SAOUHSC_01974 (AAA_27 domain-containing protein) in Staphylococcus aureus [Q2G2S8]

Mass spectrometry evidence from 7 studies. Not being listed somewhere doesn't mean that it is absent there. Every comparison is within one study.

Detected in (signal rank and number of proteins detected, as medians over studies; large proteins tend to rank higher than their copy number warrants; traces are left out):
cultured cells; rank 370 of 1500 (6 studies, 240 to 780)

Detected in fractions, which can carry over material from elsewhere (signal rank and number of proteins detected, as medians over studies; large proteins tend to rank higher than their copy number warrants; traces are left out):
cultured cells, cell surface; rank 89 of 750 (1 study)

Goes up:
ciprofloxacin-resistant Staphylococcus aureus (strain NCTC 8325 background); A549 cell infection environment vs TSB medium: 1.5× (n=3)

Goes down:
Staphylococcus aureus USA300 JE2 strains grown in Mueller-Hinton broth; monensin-resistant mutant 2 vs susceptible parent strain: 1.4× (n=2)
Staphylococcus aureus USA300 JE2 strains grown in Mueller-Hinton broth; monensin-resistant mutant 3 vs susceptible parent strain: 1.7× (n=2)
Staphylococcus aureus USA300 JE2 strains grown in Mueller-Hinton broth; monensin-resistant mutant 4 vs susceptible parent strain: 1.3× (n=2)